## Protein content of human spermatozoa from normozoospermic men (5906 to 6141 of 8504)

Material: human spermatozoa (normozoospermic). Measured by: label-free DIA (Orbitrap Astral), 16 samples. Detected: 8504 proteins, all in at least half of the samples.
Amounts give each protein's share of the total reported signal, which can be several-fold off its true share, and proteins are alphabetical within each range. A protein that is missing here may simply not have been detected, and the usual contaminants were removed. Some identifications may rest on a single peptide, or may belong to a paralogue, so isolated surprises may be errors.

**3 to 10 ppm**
symbol,protein_id,protein
ACSS1,Q9NUB1,"Acetyl-coenzyme A synthetase 2-like, mitochondrial"
ACSS3,Q9H6R3,"Acyl-CoA synthetase short-chain family member 3, mitochondrial"
ADAM20,O43506,Disintegrin and metalloproteinase domain-containing protein 20
AFAP1,Q8N556,Actin filament-associated protein 1
AFAP1L2,Q8N4X5,Actin filament-associated protein 1-like 2
AGFG1,P52594,Arf-GAP domain and FG repeat-containing protein 1
ALKBH4,Q9NXW9,Alpha-ketoglutarate-dependent dioxygenase alkB homolog 4
ANAPC7,Q9UJX3,Anaphase-promoting complex subunit 7
ANKZF1,Q9H8Y5,tRNA endonuclease ANKZF1
APBB1,O00213,Amyloid beta precursor protein binding family B member 1
APH1A,Q96BI3,Gamma-secretase subunit APH-1A
ARHGAP26,Q9UNA1,Rho GTPase-activating protein 26
ARHGEF10,O15013,Rho guanine nucleotide exchange factor 10
ASB3,Q9Y575,Ankyrin repeat and SOCS box protein 3
ASXL1,Q8IXJ9,Polycomb group protein ASXL1
ATR,Q13535,Serine/threonine-protein kinase ATR
B3GALNT1,O75752,"UDP-GalNAc:beta-1,3-N-acetylgalactosaminyltransferase 1"
B3GNT9,Q6UX72,"UDP-GlcNAc:betaGal beta-1,3-N-acetylglucosaminyltransferase 9"
BRD4,O60885,Bromodomain-containing protein 4
C7orf57,Q8NEG2,Uncharacterized protein C7orf57
CA11,O75493,Carbonic anhydrase-related protein 11
CBFB,Q13951,Core-binding factor subunit beta
CC2D1B,Q5T0F9,Coiled-coil and C2 domain-containing protein 1B
CCDC54,Q8NEL0,Coiled-coil domain-containing protein 54
CCDC70,Q6NSX1,Coiled-coil domain-containing protein 70
CCDC87,Q9NVE4,Coiled-coil domain-containing protein 87
CCDC93,Q567U6,Coiled-coil domain-containing protein 93
CCPG1,Q9ULG6,Cell cycle progression protein 1
CEP170P1,Q96L14,Cep170-like protein
CEP43,O95684,Centrosomal protein 43
CEP78,Q5JTW2,Centrosomal protein of 78 kDa
CHSY1,Q86X52,Chondroitin sulfate synthase 1
CLASP2,O75122,CLIP-associating protein 2
CNKSR1,Q969H4,Connector enhancer of kinase suppressor of ras 1
COMMD1,Q8N668,COMM domain-containing protein 1
COMMD9,Q9P000,COMM domain-containing protein 9
COQ6,Q9Y2Z9,"Ubiquinone biosynthesis monooxygenase COQ6, mitochondrial"
COX15,Q7KZN9,Heme A synthase COX15
CRLS1,Q9UJA2,Cardiolipin synthase (CMP-forming)
CSNK1A1L,Q8N752,Casein kinase I isoform alpha-like
CTU1,Q7Z7A3,Cytoplasmic tRNA 2-thiolation protein 1
CYB5R4,Q7L1T6,Cytochrome b5 reductase 4
DAG1,Q14118,Dystroglycan 1
DAW1,Q8N136,Dynein assembly factor with WD repeat domains 1
DCAF5,Q96JK2,DDB1- and CUL4-associated factor 5
DCTPP1,Q9H773,dCTP pyrophosphatase 1
DCUN1D5,Q9BTE7,DCN1-like protein 5
DDX19B,Q9UMR2,ATP-dependent RNA helicase DDX19B
DDX23,Q9BUQ8,Probable ATP-dependent RNA helicase DDX23
DEFB123,Q8N688,Beta-defensin 123
DENND4B,O75064,DENN domain-containing protein 4B
DGAT1,O75907,Diacylglycerol O-acyltransferase 1
DKC1,O60832,H/ACA ribonucleoprotein complex subunit DKC1
DKK3,Q9UBP4,Dickkopf-related protein 3
DMAP1,Q9NPF5,DNA methyltransferase 1-associated protein 1
DNAAF8,Q8IYS4,Dynein axonemal assembly factor 8
DNASE1L3,Q13609,Deoxyribonuclease gamma
DOCK2,Q92608,Dedicator of cytokinesis protein 2
EEF2KMT,Q96G04,Protein-lysine N-methyltransferase EEF2KMT
EHF,Q9NZC4,ETS homologous factor
EHHADH,Q08426,Peroxisomal bifunctional enzyme
EIF2S3B,Q2VIR3,Eukaryotic translation initiation factor 2 subunit 3B
ENTHD1,Q8IYW4,ENTH domain-containing protein 1
ESPN,B1AK53,Espin
EXOSC2,Q13868,Exosome complex component RRP4
FAM185A,Q8N0U4,Protein FAM185A
FAM20A,Q96MK3,Pseudokinase FAM20A
FAM241A,Q8N8J7,Uncharacterized protein FAM241A
FANK1,Q8TC84,Fibronectin type 3 and ankyrin repeat domains protein 1
FASTKD5,Q7L8L6,"FAST kinase domain-containing protein 5, mitochondrial"
FBL,P22087,rRNA 2'-O-methyltransferase fibrillarin
FBXO3,Q9UK99,F-box only protein 3
FCAR,P24071,Immunoglobulin alpha Fc receptor
FCHSD1,Q86WN1,F-BAR and double SH3 domains protein 1
FEN1,P39748,Flap endonuclease 1
FHAD1,B1AJZ9,Forkhead-associated domain-containing protein 1
FHOD1,Q9Y613,FH1/FH2 domain-containing protein 1
FKBP15,Q5T1M5,FK506-binding protein 15
FNDC3A,Q9Y2H6,Fibronectin type-III domain-containing protein 3A
G3BP2,Q9UN86,Ras GTPase-activating protein-binding protein 2
GALNT2,Q10471,Polypeptide N-acetylgalactosaminyltransferase 2
GAN,Q9H2C0,Gigaxonin
GIPC1,O14908,PDZ domain-containing protein GIPC1
GLCE,O94923,D-glucuronyl C5-epimerase
GLE1,Q53GS7,mRNA export factor GLE1
GLS,O94925,"Glutaminase kidney isoform, mitochondrial"
GNG2,P59768,Guanine nucleotide-binding protein G(I)/G(S)/G(O) subunit gamma-2
GOLGA2,Q08379,Golgin subfamily A member 2
GOLM1,Q8NBJ4,Golgi membrane protein 1
GRWD1,Q9BQ67,Glutamate-rich WD repeat-containing protein 1
HEMK2,Q9Y5N5,Methyltransferase HEMK2
HIF1AN,Q9NWT6,Hypoxia-inducible factor 1-alpha inhibitor
HOOK3,Q86VS8,Protein Hook homolog 3
IFIT1,P09914,Antiviral innate immune response effector IFIT1
IGFBP2,P18065,Insulin-like growth factor-binding protein 2
IMPA2,O14732,Inositol monophosphatase 2
KIF17,Q9P2E2,Kinesin-like protein KIF17
KIF3B,O15066,Kinesin-like protein KIF3B
KLHDC9,Q8NEP7,Kelch domain-containing protein 9
KTI12,Q96EK9,Protein KTI12 homolog
LAMA1,P25391,Laminin subunit alpha-1
LDLRAP1,Q5SW96,Low density lipoprotein receptor adapter protein 1
LEMD3,Q9Y2U8,Inner nuclear membrane protein Man1
LRCH3,Q96II8,DISP complex protein LRCH3
LRRC46,Q96FV0,Leucine-rich repeat-containing protein 46
LRRC8C,Q8TDW0,Volume-regulated anion channel subunit LRRC8C
LTBP3,Q9NS15,Latent-transforming growth factor beta-binding protein 3
MACROH2A2,Q9P0M6,Core histone macro-H2A.2
MARK1,Q9P0L2,Serine/threonine-protein kinase MARK1
MARS2,Q96GW9,"Methionine--tRNA ligase, mitochondrial"
MCM3,P25205,DNA replication licensing factor MCM3
MED7,O43513,Mediator of RNA polymerase II transcription subunit 7
MEST,Q5EB52,Mesoderm-specific transcript homolog protein
METTL26,Q96S19,Methyltransferase-like 26
MIB1,Q86YT6,E3 ubiquitin-protein ligase MIB1
MICAL3,Q7RTP6,[F-actin]-monooxygenase MICAL3
MIIP,Q5JXC2,Migration and invasion-inhibitory protein
MRPS18B,Q9Y676,Small ribosomal subunit protein mS40
MRTFB,Q9ULH7,Myocardin-related transcription factor B
MSH2,P43246,DNA mismatch repair protein Msh2
MTFR1L,Q9H019,Mitochondrial fission regulator 1-like
MTMR14,Q8NCE2,"Phosphatidylinositol-3,5-bisphosphate 3-phosphatase MTMR14"
MTMR3,Q13615,"Phosphatidylinositol-3,5-bisphosphate 3-phosphatase MTMR3"
MTR,Q99707,Methionine synthase
MTRES1,Q9P0P8,Mitochondrial transcription rescue factor 1
MUC1,P15941,Mucin-1
MUC15,Q8N387,Mucin-15
NDOR1,Q9UHB4,NADPH-dependent diflavin oxidoreductase 1
NECTIN3,Q9NQS3,Nectin-3
NELFCD,Q8IXH7,Negative elongation factor C/D
NEURL1,O76050,E3 ubiquitin-protein ligase NEURL1
NMI,Q13287,N-myc-interactor
NOC4L,Q9BVI4,Nucleolar complex protein 4 homolog
NOX1,Q9Y5S8,NADPH oxidase 1
NSD3,Q9BZ95,Histone-lysine N-methyltransferase NSD3
NSUN7,Q8NE18,Putative methyltransferase NSUN7
NUDT21,O43809,Cleavage and polyadenylation specificity factor subunit 5
NUMA1,Q14980,Nuclear mitotic apparatus protein 1
OPHN1,O60890,Oligophrenin-1
ORC4,O43929,Origin recognition complex subunit 4
PAN3,Q58A45,PAN2-PAN3 deadenylation complex subunit PAN3
PCDH11X/PCDH11Y,Q9BZA7,Protocadherin-11 X-linked
PCNX4,Q63HM2,Pecanex-like protein 4
PDXP,Q96GD0,Chronophin
PHF8,Q9UPP1,Histone lysine demethylase PHF8
PHLPP1,O60346,PH domain leucine-rich repeat-containing protein phosphatase 1
PIGN,O95427,GPI ethanolamine phosphate transferase 1
PIH1D1,Q9NWS0,PIH1 domain-containing protein 1
PIK3C2B,O00750,Phosphatidylinositol 4-phosphate 3-kinase C2 domain-containing subunit beta
PINLYP,A6NC86,phospholipase A2 inhibitor and Ly6/PLAUR domain-containing protein
PLA2G15,Q8NCC3,Lysosomal phospholipase A and acyltransferase
PML,P29590,Protein PML
PNMT,P11086,Phenylethanolamine N-methyltransferase
PRMT9,Q6P2P2,Protein arginine N-methyltransferase 9
PVR,P15151,Poliovirus receptor
PYCR2,Q96C36,Pyrroline-5-carboxylate reductase 2
RARRES2,Q99969,Retinoic acid receptor responder protein 2
RECQL,P46063,ATP-dependent DNA helicase Q1
RENBP,P51606,N-acylglucosamine 2-epimerase
RIC8B,Q9NVN3,Chaperone Ric-8B
RICTOR,Q6R327,Rapamycin-insensitive companion of mTOR
RIDA,P52758,2-iminobutanoate/2-iminopropanoate deaminase
RNASE12,Q5GAN4,Probable inactive ribonuclease-like protein 12
RNASEL,Q05823,2-5A-dependent ribonuclease
RPA1,P27694,Replication protein A 70 kDa DNA-binding subunit
RPAP3,Q9H6T3,RNA polymerase II-associated protein 3
RPS29,P62273,Small ribosomal subunit protein uS14
RTN1,Q16799,Reticulon-1
SAC3D1,A6NKF1,SAC3 domain-containing protein 1
SAFB,Q15424,Scaffold attachment factor B1
SCARB1,Q8WTV0,Scavenger receptor class B member 1
SCGB1D2,O95969,Secretoglobin family 1D member 2
SDC4,P31431,Syndecan-4
SERPINI1,Q99574,Neuroserpin
SGPP1,Q9BX95,Sphingosine-1-phosphate phosphatase 1
SH3BP4,Q9P0V3,SH3 domain-binding protein 4
SHMT2,P34897,"Serine hydroxymethyltransferase, mitochondrial"
SLC12A2,P55011,Solute carrier family 12 member 2
SLC13A2,Q13183,Solute carrier family 13 member 2
SLC25A28,Q96A46,Mitoferrin-2
SLC30A4,O14863,Probable proton-coupled zinc antiporter SLC30A4
SLC37A2,Q8TED4,Glucose-6-phosphate exchanger SLC37A2
SLC39A7,Q92504,Zinc transporter SLC39A7
SLC9B2,Q86UD5,Sodium/hydrogen exchanger 9B2
SMG5,Q9UPR3,Nonsense-mediated mRNA decay factor SMG5
SNAP25,P60880,Synaptosomal-associated protein 25
SNAPIN,O95295,SNARE-associated protein Snapin
SNRPF,P62306,Small nuclear ribonucleoprotein F
SON,P18583,Protein SON
SPATC1L,Q9H0A9,Speriolin-like protein
SPNS1,Q9H2V7,Protein spinster homolog 1
SRRM5,B3KS81,Serine/arginine repetitive matrix protein 5
ST7,Q9NRC1,Suppressor of tumorigenicity 7 protein
STS,P08842,Steryl-sulfatase
STX17,P56962,Syntaxin-17
SUN1,O94901,SUN domain-containing protein 1
TAX1BP3,O14907,Tax1-binding protein 3
TBC1D2B,Q9UPU7,TBC1 domain family member 2B
TBC1D3D/TBC1D3I/TBC1D3E/…,A0A087WVF3,TBC1 domain family member 3D
TBL1XR1,Q9BZK7,F-box-like/WD repeat-containing protein TBL1XR1
TBXAS1,P24557,Thromboxane-A synthase
TIE1,P35590,Tyrosine-protein kinase receptor Tie-1
TIMM13,Q9Y5L4,Mitochondrial import inner membrane translocase subunit Tim13
TIMP4,Q99727,Metalloproteinase inhibitor 4
TLR5,O60602,Toll-like receptor 5
TMC7,Q7Z402,Transmembrane channel-like protein 7
TMEM115,Q12893,Transmembrane protein 115
TMEM175,Q9BSA9,Endosomal/lysosomal proton channel TMEM175
TMEM225B,P0DP42,Transmembrane protein 225B
TOP2B,Q02880,DNA topoisomerase 2-beta
TOR4A,Q9NXH8,Torsin-4A
TRA2A,Q13595,Transformer-2 protein homolog alpha
TRMT11,Q7Z4G4,tRNA (guanine(10)-N(2))-methyltransferase TRMT11
TRPM6,Q9BX84,Transient receptor potential cation channel subfamily M member 6
TRPT1,Q86TN4,tRNA 2'-phosphotransferase 1
TSC22D2,O75157,TSC22 domain family protein 2
TSSK3,Q96PN8,Testis-specific serine/threonine-protein kinase 3
TTLL10,Q6ZVT0,Inactive polyglycylase TTLL10
TUT4,Q5TAX3,Terminal uridylyltransferase 4
UBAP2L,Q14157,Ubiquitin-associated protein 2-like
UBE2G2,P60604,Ubiquitin-conjugating enzyme E2 G2
UBTD1,Q9HAC8,Ubiquitin domain-containing protein 1
UBXN8,O00124,UBX domain-containing protein 8
UHMK1,Q8TAS1,Serine/threonine-protein kinase Kist
UROD,P06132,Uroporphyrinogen decarboxylase
UTRN,P46939,Utrophin
VCPKMT,Q9H867,Protein N-lysine methyltransferase METTL21D
WASF2,Q9Y6W5,Actin-binding protein WASF2
WDR47,O94967,WD repeat-containing protein 47
WNK3,Q9BYP7,Serine/threonine-protein kinase WNK3
YIPF2,Q9BWQ6,Protein YIPF2
YPEL5,P62699,Protein yippee-like 5
ZDHHC2,Q9UIJ5,Palmitoyltransferase ZDHHC2
ZDHHC5,Q9C0B5,Palmitoyltransferase ZDHHC5
ZFAND1,Q8TCF1,AN1-type zinc finger protein 1
ZFYVE16,Q7Z3T8,Zinc finger FYVE domain-containing protein 16